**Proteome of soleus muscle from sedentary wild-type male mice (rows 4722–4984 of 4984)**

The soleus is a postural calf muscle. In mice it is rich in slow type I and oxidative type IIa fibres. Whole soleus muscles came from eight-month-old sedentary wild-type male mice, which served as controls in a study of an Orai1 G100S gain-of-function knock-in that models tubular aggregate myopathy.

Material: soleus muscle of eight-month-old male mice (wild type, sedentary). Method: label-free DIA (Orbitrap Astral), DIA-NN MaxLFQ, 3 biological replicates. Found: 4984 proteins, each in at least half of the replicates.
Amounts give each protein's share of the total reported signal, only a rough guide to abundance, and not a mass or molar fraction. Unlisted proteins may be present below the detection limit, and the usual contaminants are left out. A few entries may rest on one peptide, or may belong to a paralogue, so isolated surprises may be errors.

4722. Cfhr4 – Complement factor H-related 4 [E9Q8B5] [2.2 ppm]
4723. Pex7 – Peroxisomal targeting signal 2 receptor [P97865] [2.2 ppm]
4724. Ece1 – Endothelin-converting enzyme 1 [Q4PZA2] [2.2 ppm]
4725. Fhip1b – FHF complex subunit HOOK-interacting protein 1B [Q3U2I3] [2.2 ppm]
4726. Pom121 – Nuclear envelope pore membrane protein POM 121 [Q8K3Z9] [2.2 ppm]
4727. Kalrn – Kalirin [A2CG49] [2.2 ppm]
4728. Orm1 – Alpha-1-acid glycoprotein 1 [Q60590] [2.2 ppm]
4729. Akap13 – A-kinase anchor protein 13 [E9Q394] [2.2 ppm]
4730. Msl1 – Male-specific lethal 1 homolog [Q6PDM1] [2.2 ppm]
4731. Prmt3 – Protein arginine N-methyltransferase 3 [Q922H1] [2.2 ppm]
4732. Hsd17b7 – 3-keto-steroid reductase/17-beta-hydroxysteroid dehydrogenase 7 [O88736] [2.2 ppm]
4733. Wdr6 – tRNA (34-2'-O)-methyltransferase regulator WDR6 [Q99ME2] [2.2 ppm]
4734. Znf638 – Zinc finger protein 638 [Q61464] [2.2 ppm]
4735. Jmjd7 – Bifunctional peptidase and (3S)-lysyl hydroxylase Jmjd7 [P0C872] [2.2 ppm]
4736. Tbx15 – T-box transcription factor TBX15 [O70306] [2.2 ppm]
4737. Pttg1 – Securin [Q9CQJ7] [2.2 ppm]
4738. St3gal6 – Type 2 lactosamine alpha-2,3-sialyltransferase [Q8VIB3] [2.2 ppm]
4739. Itgb3 – Integrin beta-3 [O54890] [2.2 ppm]
4740. Usp8 – Ubiquitin carboxyl-terminal hydrolase 8 [Q80U87] [2.2 ppm]
4741. Tap1 – Antigen peptide transporter 1 [P21958] [2.2 ppm]
4742. Dlgap4 – Disks large-associated protein 4 [B1AZP2] [2.2 ppm]
4743. RO60 – RNA-binding protein Ro60 [O08848] [2.1 ppm]
4744. Exosc2 – Exosome complex component RRP4 [Q8VBV3] [2.1 ppm]
4745. Cdc42ep4 – Cdc42 effector protein 4 [Q9JM96] [2.1 ppm]
4746. Ppan – Suppressor of SWI4 1 homolog [Q91YU8] [2.1 ppm]
4747. Epb41l1 – Band 4.1-like protein 1 [Q9Z2H5] [2.1 ppm]
4748. Abtb2 – Ankyrin repeat and BTB/POZ domain-containing protein 2 [Q7TQI7] [2.1 ppm]
4749. Rusc1 – AP-4 complex accessory subunit RUSC1 [Q8BG26] [2.1 ppm]
4750. Thoc5 – THO complex subunit 5 homolog [Q8BKT7] [2.1 ppm]
4751. Rps6ka2 – Ribosomal protein S6 kinase alpha-2 [Q9WUT3] [2.1 ppm]
4752. Mmrn2 – Multimerin-2 [A6H6E2] [2.1 ppm]
4753. Il6st – Interleukin-6 receptor subunit beta [Q00560] [2.1 ppm]
4754. Idua – Alpha-L-iduronidase [P48441] [2.1 ppm]
4755. Nelfb – Negative elongation factor B [Q8C4Y3] [2.1 ppm]
4756. Cdk9 – Cyclin-dependent kinase 9 [Q99J95] [2.1 ppm]
4757. Snapin – SNARE-associated protein Snapin [Q9Z266] [2.1 ppm]
4758. Tango6 – Transport and Golgi organization protein 6 homolog [Q8C3S2] [2.1 ppm]
4759. Bysl – Bystin [O54825] [2.1 ppm]
4760. Golph3l – Golgi phosphoprotein 3-like [Q8R088] [2.1 ppm]
4761. Atp6v0a2 – V-type proton ATPase 116 kDa subunit a 2 [P15920] [2.1 ppm]
4762. Nosip – Nitric oxide synthase-interacting protein [Q9D6T0] [2.1 ppm]
4763. Ikbkg – NF-kappa-B essential modulator [O88522] [2.1 ppm]
4764. Pank1 – Pantothenate kinase 1 [Q8K4K6] [2.1 ppm]
4765. Cd82 – CD82 antigen [P40237] [2.1 ppm]
4766. Casc3 – Protein CASC3 [Q8K3W3] [2.1 ppm]
4767. Ppp4r3a – Serine/threonine-protein phosphatase 4 regulatory subunit 3A [Q6P2K6] [2 ppm]
4768. Arhgef17 – Rho guanine nucleotide exchange factor 17 [Q80U35] [2 ppm]
4769. Cep43 – Centrosomal protein 43 [Q66JX5] [2 ppm]
4770. Irf2bp2 – Interferon regulatory factor 2-binding protein 2 [E9Q1P8] [2 ppm]
4771. Mpp2 – MAGUK p55 subfamily member 2 [Q9WV34] [2 ppm]
4772. Kiaa0513 – Uncharacterized protein KIAA0513 [Q8R0A7] [2 ppm]
4773. Cnot10 – CCR4-NOT transcription complex subunit 10 [Q8BH15] [2 ppm]
4774. Brd4 – Bromodomain-containing protein 4 [Q9ESU6] [2 ppm]
4775. Rex1bd – Required for excision 1-B domain-containing protein [Q9CYZ6] [2 ppm]
4776. Ppl – Periplakin [Q9R269] [2 ppm]
4777. Rabgef1 – Rab5 GDP/GTP exchange factor [Q9JM13] [2 ppm]
4778. Gga3 – ADP-ribosylation factor-binding protein GGA3 [Q8BMI3] [2 ppm]
4779. Elp4 – Elongator complex protein 4 [Q9ER73] [2 ppm]
4780. Anapc4 – Anaphase-promoting complex subunit 4 [Q91W96] [2 ppm]
4781. Bltp3b – Bridge-like lipid transfer protein family member 3B [A2RSJ4] [2 ppm]
4782. Q8C3W1 – Uncharacterized protein C1orf198 homolog [2 ppm]
4783. Mafg – Transcription factor MafG [O54790] [2 ppm]
4784. Ces1b – Carboxylic ester hydrolase [D3Z5G7] [2 ppm]
4785. Aida – Axin interactor, dorsalization-associated protein [Q8C4Q6] [2 ppm]
4786. Ahctf1 – Protein ELYS [Q8CJF7] [2 ppm]
4787. Smg5 – Nonsense-mediated mRNA decay factor SMG5 [Q6ZPY2] [2 ppm]
4788. Rxrb – Retinoic acid receptor RXR-beta [P28704] [2 ppm]
4789. Ddx27 – Probable ATP-dependent RNA helicase DDX27 [Q921N6] [2 ppm]
4790. Tmem259 – Membralin [Q8CIV2] [2 ppm]
4791. Reep6 – Receptor expression-enhancing protein 6 [Q9JM62] [2 ppm]
4792. Fryl – FRY-like transcription coactivator [F8VQ05] [2 ppm]
4793. Lrrc14 – Leucine-rich repeat-containing protein 14 [Q8VC16] [1.9 ppm]
4794. Nat9 – Alpha/beta-tubulin-N-acetyltransferase 9 [Q3UG98] [1.9 ppm]
4795. Commd1 – COMM domain-containing protein 1 [Q8K4M5] [1.9 ppm]
4796. Polr1e – DNA-directed RNA polymerase I subunit RPA49 [Q8K202] [1.9 ppm]
4797. Wwp2 – NEDD4-like E3 ubiquitin-protein ligase WWP2 [Q9DBH0] [1.9 ppm]
4798. Pcid2 – PCI domain-containing protein 2 [Q8BFV2] [1.9 ppm]
4799. Zhx2 – Zinc fingers and homeoboxes protein 2 [Q8C0C0] [1.9 ppm]
4800. Rbfa – Putative ribosome-binding factor A, mitochondrial [Q6P3B9] [1.9 ppm]
4801. Slc25a17 – Peroxisomal membrane protein PMP34 [O70579] [1.9 ppm]
4802. Las1l – Ribosomal biogenesis protein LAS1L [A2BE28] [1.9 ppm]
4803. Rmnd5a – E3 ubiquitin-protein ligase RMND5A [Q80YQ8] [1.9 ppm]
4804. Heatr5a – HEAT repeat-containing protein 5A [Q5PRF0] [1.9 ppm]
4805. Scarf2 – Scavenger receptor class F member 2 [P59222] [1.9 ppm]
4806. Atp9a/Atp9b – Probable phospholipid-transporting ATPase IIA [O70228] [1.9 ppm]
4807. Ankzf1 – tRNA endonuclease ANKZF1 [Q80UU1] [1.9 ppm]
4808. Rgs10 – Regulator of G-protein signaling 10 [Q9CQE5] [1.9 ppm]
4809. Sin3a – Paired amphipathic helix protein Sin3a [Q60520] [1.9 ppm]
4810. Agtpbp1 – Cytosolic carboxypeptidase 1 [Q641K1] [1.9 ppm]
4811. Myo5a – Unconventional myosin-Va [Q99104] [1.9 ppm]
4812. Mthfd1l – Monofunctional C1-tetrahydrofolate synthase, mitochondrial [Q3V3R1] [1.8 ppm]
4813. Atp9b – Probable phospholipid-transporting ATPase IIB [P98195] [1.8 ppm]
4814. Isg20l2 – Interferon-stimulated 20 kDa exonuclease-like 2 [Q3U1G5] [1.8 ppm]
4815. Stmn1 – Stathmin [P54227] [1.8 ppm]
4816. Scin – Scinderin [Q60604] [1.8 ppm]
4817. Camsap1 – Calmodulin-regulated spectrin-associated protein 1 [A2AHC3] [1.8 ppm]
4818. Wdr20 – WD repeat-containing protein 20 [Q3UWE6] [1.8 ppm]
4819. C1ra – Complement C1r-A subcomponent [Q8CG16] [1.8 ppm]
4820. Ston2 – Stonin-2 [Q8BZ60] [1.8 ppm]
4821. Ighv4-1 – Immunoglobulin heavy variable 4-1 [A0A075B5R5] [1.7 ppm]
4822. Rbm10 – RNA-binding protein 10 [Q99KG3] [1.7 ppm]
4823. Ireb2 – Iron-responsive element-binding protein 2 [Q811J3] [1.7 ppm]
4824. Mettl3 – N(6)-adenosine-methyltransferase catalytic subunit METTL3 [Q8C3P7] [1.7 ppm]
4825. Igkv8-24 – Immunoglobulin kappa chain variable 8-24 [A0A140T8P5] [1.7 ppm]
4826. Il16 – Pro-interleukin-16 [O54824] [1.7 ppm]
4827. Gid8 – Glucose-induced degradation protein 8 homolog [Q9D7M1] [1.7 ppm]
4828. Ocrl – Inositol polyphosphate 5-phosphatase OCRL [Q6NVF0] [1.7 ppm]
4829. Sema3c – Semaphorin-3C [Q62181] [1.7 ppm]
4830. Erg – Transcriptional regulator ERG [P81270] [1.7 ppm]
4831. Cend1 – Cell cycle exit and neuronal differentiation protein 1 [Q9JKC6] [1.7 ppm]
4832. 9330159F19Rik – RIKEN cDNA 9330159F19 gene [D3Z623] [1.7 ppm]
4833. Pten – Phosphatidylinositol 3,4,5-trisphosphate 3-phosphatase and dual-specificity protein phosphatase PTEN [O08586] [1.7 ppm]
4834. Kdsr – 3-ketodihydrosphingosine reductase [Q6GV12] [1.7 ppm]
4835. Filip1l – Filamin A-interacting protein 1-like [Q6P6L0] [1.7 ppm]
4836. Rnf40 – E3 ubiquitin-protein ligase BRE1B [Q3U319] [1.7 ppm]
4837. Paf1 – RNA polymerase II-associated factor 1 homolog [Q8K2T8] [1.7 ppm]
4838. Hspa13 – Heat shock 70 kDa protein 13 [Q8BM72] [1.7 ppm]
4839. Prcc – Papillary Renal Cell carcinoma (Translocation-associated) [Q9EQC8] [1.7 ppm]
4840. Gimap8 – GTPase IMAP family member 8 [Q75N62] [1.7 ppm]
4841. Wdr43 – WD repeat-containing protein 43 [Q6ZQL4] [1.7 ppm]
4842. Slc9a7 – Sodium/hydrogen exchanger 7 [Q8BLV3] [1.7 ppm]
4843. Poldip3 – Polymerase delta-interacting protein 3 [Q8BG81] [1.6 ppm]
4844. Inpp5b – Type II inositol 1,4,5-trisphosphate 5-phosphatase [Q8K337] [1.6 ppm]
4845. Igkv6-20 – Immunoglobulin kappa chain variable 6-29 [A0A140T8P2] [1.6 ppm]
4846. Aasdhppt – L-aminoadipate-semialdehyde dehydrogenase-phosphopantetheinyl transferase [Q9CQF6] [1.6 ppm]
4847. Afg2b – ATPase family gene 2 protein homolog B [A0A7N9VSG0] [1.6 ppm]
4848. Aven – Cell death regulator Aven [Q9D9K3] [1.6 ppm]
4849. Pank2 – Pantothenate kinase 2, mitochondrial [Q7M753] [1.6 ppm]
4850. Qrich1 – Transcriptional regulator QRICH1 [Q3UA37] [1.6 ppm]
4851. Prkd2 – Serine/threonine-protein kinase D2 [Q8BZ03] [1.6 ppm]
4852. Nmt2 – Glycylpeptide N-tetradecanoyltransferase 2 [O70311] [1.6 ppm]
4853. Tmf1 – TATA element modulatory factor [B9EKI3] [1.6 ppm]
4854. Gmds – GDP-mannose 4,6 dehydratase [Q8K0C9] [1.6 ppm]
4855. Arhgap31 – Rho GTPase-activating protein 31 [A6X8Z5] [1.6 ppm]
4856. Arid1a – AT-rich interactive domain-containing protein 1A [A2BH40] [1.6 ppm]
4857. Fgd5 – FYVE, RhoGEF and PH domain-containing protein 5 [Q80UZ0] [1.6 ppm]
4858. Ythdc1 – YTH domain-containing protein 1 [E9Q5K9] [1.6 ppm]
4859. Irak1 – Interleukin-1 receptor-associated kinase 1 [Q62406] [1.6 ppm]
4860. Taok3 – Serine/threonine-protein kinase TAO3 [Q8BYC6] [1.6 ppm]
4861. Letmd1 – LETM1 domain-containing protein 1 [Q924L1] [1.6 ppm]
4862. Aldh3b2 – Aldehyde dehydrogenase family 3 member B2 [E9Q3E1] [1.6 ppm]
4863. Aftph – Aftiphilin [Q80WT5] [1.6 ppm]
4864. Rnf20 – E3 ubiquitin-protein ligase BRE1A [Q5DTM8] [1.6 ppm]
4865. Cep85 – Centrosomal protein of 85 kDa [Q8BMK0] [1.6 ppm]
4866. Rasal2 – RAS protein activator-like 2 [E9PW37] [1.5 ppm]
4867. Parp10 – Protein mono-ADP-ribosyltransferase PARP10 [Q8CIE4] [1.5 ppm]
4868. Prrc2b – Protein PRRC2B [Q7TPM1] [1.5 ppm]
4869. Atg13 – Autophagy-related protein 13 [Q91YI1] [1.5 ppm]
4870. Igkv8-27 – Immunoglobulin kappa chain variable 8-27 [A0A075B5N4] [1.5 ppm]
4871. Tdrkh – Tudor and KH domain-containing protein [Q80VL1] [1.5 ppm]
4872. Bfar – Bifunctional apoptosis regulator [Q8R079] [1.5 ppm]
4873. Myzap – Myocardial zonula adherens protein [Q3UIJ9] [1.5 ppm]
4874. Usp38 – Ubiquitin carboxyl-terminal hydrolase 38 [Q8BW70] [1.5 ppm]
4875. Ankrd40 – Ankyrin repeat domain-containing protein 40 [Q5SUE8] [1.5 ppm]
4876. Cep170 – Centrosomal protein of 170 kDa [Q6A065] [1.5 ppm]
4877. Dph7 – Diphthine methyltransferase [Q9CYU6] [1.5 ppm]
4878. Jpt1 – Jupiter microtubule associated homolog 1 [P97825] [1.5 ppm]
4879. Myo1e – Unconventional myosin-Ie [E9Q634] [1.5 ppm]
4880. Wdr81 – WD repeat-containing protein 81 [Q5ND34] [1.5 ppm]
4881. Kat7 – Histone acetyltransferase KAT7 [Q5SVQ0] [1.5 ppm]
4882. Golga1 – Golgin subfamily A member 1 [Q9CW79] [1.5 ppm]
4883. Papss1 – Bifunctional 3'-phosphoadenosine 5'-phosphosulfate synthase 1 [Q60967] [1.5 ppm]
4884. Cyria – CYFIP-related Rac1 interactor A [Q8BHZ0] [1.5 ppm]
4885. Tap2 – Antigen peptide transporter 2 [P36371] [1.5 ppm]
4886. Polg – DNA polymerase subunit gamma-1 [P54099] [1.5 ppm]
4887. Hectd4 – HECT domain E3 ubiquitin protein ligase 4 [E9Q2E4] [1.5 ppm]
4888. Rbsn – Rabenosyn-5 [Q80Y56] [1.4 ppm]
4889. Adamtsl4 – ADAMTS-like protein 4 [Q80T21] [1.4 ppm]
4890. Ncdn – Neurochondrin [Q9Z0E0] [1.4 ppm]
4891. Plcb1 – 1-phosphatidylinositol 4,5-bisphosphate phosphodiesterase beta-1 [Q9Z1B3] [1.4 ppm]
4892. Pex1 – Peroxisomal ATPase PEX1 [Q5BL07] [1.4 ppm]
4893. Crnkl1 – Crooked neck-like protein 1 [P63154] [1.4 ppm]
4894. Hook1 – Protein Hook homolog 1 [Q8BIL5] [1.4 ppm]
4895. Osbpl6 – Oxysterol-binding protein-related protein 6 [Q8BXR9] [1.4 ppm]
4896. Tax1bp1 – Tax1-binding protein 1 homolog [Q3UKC1] [1.4 ppm]
4897. Fto – Alpha-ketoglutarate-dependent dioxygenase FTO [Q8BGW1] [1.4 ppm]
4898. Itga2b – Integrin alpha-IIb [Q9QUM0] [1.4 ppm]
4899. Wapl – Wings apart-like protein homolog [Q65Z40] [1.4 ppm]
4900. Stx18 – Syntaxin-18 [Q8VDS8] [1.4 ppm]
4901. Nbr1 – Next to BRCA1 gene 1 protein [P97432] [1.4 ppm]
4902. Stk25 – Serine/threonine-protein kinase 25 [Q9Z2W1] [1.4 ppm]
4903. Lsp1 – Lymphocyte-specific protein 1 [P19973] [1.4 ppm]
4904. Gigyf1 – GRB10-interacting GYF protein 1 [Q99MR1] [1.4 ppm]
4905. Snx4 – Sorting nexin-4 [Q91YJ2] [1.3 ppm]
4906. Arhgap18 – Rho GTPase-activating protein 18 [Q8K0Q5] [1.3 ppm]
4907. Evl – Ena/VASP-like protein [P70429] [1.3 ppm]
4908. Sike1 – Suppressor of IKBKE 1 [Q9CPR7] [1.3 ppm]
4909. Lcat – Phosphatidylcholine-sterol acyltransferase [P16301] [1.3 ppm]
4910. Ap1s1 – AP-1 complex subunit sigma-1A [P61967] [1.3 ppm]
4911. Tspan7 – Tetraspanin-7 [Q62283] [1.3 ppm]
4912. Pycard – Apoptosis-associated speck-like protein containing a CARD [Q9EPB4] [1.3 ppm]
4913. Pold3 – DNA polymerase delta subunit 3 [Q9EQ28] [1.3 ppm]
4914. Pitpnm2 – Membrane-associated phosphatidylinositol transfer protein 2 [Q6ZPQ6] [1.3 ppm]
4915. Irgm2 – Immunity-related GTPase family M protein 2 [A0A140LIF8] [1.3 ppm]
4916. Xxylt1 – Xyloside xylosyltransferase 1 [Q3U4G3] [1.3 ppm]
4917. Slc4a7 – Sodium bicarbonate cotransporter 3 [Q8BTY2] [1.2 ppm]
4918. Hacd2 – Very-long-chain (3R)-3-hydroxyacyl-CoA dehydratase 2 [Q9D3B1] [1.2 ppm]
4919. Txlng – Gamma-taxilin [Q8BHN1] [1.2 ppm]
4920. Tmem129 – E3 ubiquitin-protein ligase TM129 [Q8K304] [1.2 ppm]
4921. Ppp4r1 – Serine/threonine-protein phosphatase 4 regulatory subunit 1 [Q8K2V1] [1.2 ppm]
4922. Igkv2-137 – Immunoglobulin kappa chain variable 2-137 [A0A0B4J1H6] [1.2 ppm]
4923. Vps37b – Vacuolar protein sorting-associated protein 37B [Q8R0J7] [1.2 ppm]
4924. Atrx – Transcriptional regulator ATRX [Q61687] [1.2 ppm]
4925. Znf830 – Zinc finger protein 830 [Q8R1N0] [1.2 ppm]
4926. Tjap1 – Tight junction-associated protein 1 [Q9DCD5] [1.2 ppm]
4927. Pbx1 – Pre-B-cell leukemia transcription factor 1 [P41778] [1.2 ppm]
4928. Ighv1-76 – Immunoglobulin heavy variable 1-76 [A0A0B4J1N0] [1.2 ppm]
4929. Prkab1 – 5'-AMP-activated protein kinase subunit beta-1 [Q9R078] [1.2 ppm]
4930. Ppp1r3f – Protein phosphatase 1 regulatory subunit 3F [Q9JIG4] [1.2 ppm]
4931. Gpr107 – Protein GPR107 [Q8BUV8] [1.1 ppm]
4932. Hacl1 – 2-hydroxyacyl-CoA lyase 1 [Q9QXE0] [1.1 ppm]
4933. Trim47 – E3 ubiquitin-protein ligase TRIM47 [Q8C0E3] [1.1 ppm]
4934. Toe1 – Target of EGR1 protein 1 [Q9D2E2] [1.1 ppm]
4935. Gtf3c1 – General transcription factor 3C polypeptide 1 [Q8K284] [1.1 ppm]
4936. Nelfe – Negative elongation factor E [P19426] [1.1 ppm]
4937. Hal – Histidine ammonia-lyase [P35492] [1.1 ppm]
4938. Tdrd7 – Tudor domain-containing protein 7 [Q8K1H1] [1.1 ppm]
4939. Fmnl2 – Formin-like protein 2 [A2APV2] [1.1 ppm]
4940. Shroom4 – Protein Shroom4 [Q1W617] [1.1 ppm]
4941. Ftsj3 – pre-rRNA 2'-O-ribose RNA methyltransferase FTSJ3 [Q9DBE9] [1.1 ppm]
4942. Vezt – Vezatin [Q3ZK22] [1.1 ppm]
4943. Ptpn6 – Tyrosine-protein phosphatase non-receptor type 6 [P29351] [1.1 ppm]
4944. C2 – Complement C2 [P21180] [1 ppm]
4945. Smarcd2 – SWI/SNF-related matrix-associated actin-dependent regulator of chromatin subfamily D member 2 [Q99JR8] [1 ppm]
4946. Ddx24 – ATP-dependent RNA helicase DDX24 [Q9ESV0] [1 ppm]
4947. Gpkow – G-patch domain and KOW motifs-containing protein [Q56A08] [1 ppm]
4948. Lyar – Cell growth-regulating nucleolar protein [Q08288] [1 ppm]
4949. Minpp1 – Multiple inositol polyphosphate phosphatase 1 [Q9Z2L6] [1 ppm]
4950. Hpf1 – Histone PARylation factor 1 [Q8CFE2] [1 ppm]
4951. Cilp – Cartilage intermediate layer protein 1 [Q66K08] [1 ppm]
4952. Q9D9H8 – Mitochondrial protein C2orf69 homolog [0.98 ppm]
4953. Becn1 – Beclin-1 [O88597] [0.98 ppm]
4954. Stim2 – Stromal interaction molecule 2 [P83093] [0.98 ppm]
4955. Rpl37 – Large ribosomal subunit protein eL37 [Q9D823] [0.98 ppm]
4956. Igkv16-104 – Immunoglobulin kappa variable 16-104 [A0A0B4J1I1] [0.97 ppm]
4957. Senp8 – Sentrin-specific protease 8 [Q9D2Z4] [0.97 ppm]
4958. Neo1 – Neogenin [P97798] [0.95 ppm]
4959. Tcaf2 – TRPM8 channel-associated factor 2 [Q921K8] [0.95 ppm]
4960. Pawr – PRKC apoptosis WT1 regulator protein [Q925B0] [0.95 ppm]
4961. Dcaf1 – DDB1- and CUL4-associated factor 1 [Q80TR8] [0.93 ppm]
4962. Sash1 – SAM and SH3 domain-containing protein 1 [P59808] [0.92 ppm]
4963. Trio – Triple functional domain protein [Q0KL02] [0.9 ppm]
4964. Rrp1 – Ribosomal RNA processing protein 1 homolog A [P56183] [0.88 ppm]
4965. Adnp – Activity-dependent neuroprotector homeobox protein [Q9Z103] [0.88 ppm]
4966. Birc2 – Baculoviral IAP repeat-containing protein 2 [Q62210] [0.88 ppm]
4967. Fam241b – Protein FAM241B [Q9D882] [0.86 ppm]
4968. Kctd10 – BTB/POZ domain-containing adapter for CUL3-mediated RhoA degradation protein 3 [Q922M3] [0.86 ppm]
4969. Phip – PH-interacting protein [Q8VDD9] [0.83 ppm]
4970. Slc38a10 – Solute carrier family 38 member 10 [Q5I012] [0.82 ppm]
4971. Tek – Angiopoietin-1 receptor [Q02858] [0.8 ppm]
4972. Znf598 – E3 ubiquitin-protein ligase ZNF598 [Q80YR4] [0.76 ppm]
4973. Gatad2a – Transcriptional repressor p66 alpha [Q8CHY6] [0.76 ppm]
4974. Fig4 – Polyphosphoinositide phosphatase [Q91WF7] [0.74 ppm]
4975. P3h1 – Prolyl 3-hydroxylase 1 [Q3V1T4] [0.71 ppm]
4976. Rspry1 – RING finger and SPRY domain-containing protein 1 [Q8BVR6] [0.67 ppm]
4977. Rin3 – Ras and Rab interactor 3 [P59729] [0.63 ppm]
4978. Arfgap3 – ADP-ribosylation factor GTPase-activating protein 3 [Q9D8S3] [0.63 ppm]
4979. Snx14 – Sorting nexin-14 [Q8BHY8] [0.61 ppm]
4980. Arhgef11 – Rho guanine nucleotide exchange factor (GEF) 11 [Q68FM7] [0.61 ppm]
4981. Gtpbp6 – Putative GTP-binding protein 6 [Q3U6U5] [0.59 ppm]
4982. Sh3bp5l – SH3 domain-binding protein 5-like [Q99LH9] [0.57 ppm]
4983. Mcf2l – Guanine nucleotide exchange factor DBS [Q64096] [0.49 ppm]
4984. Bod1l – Biorientation of chromosomes in cell division protein 1-like 1 [E9Q6J5] [0.34 ppm]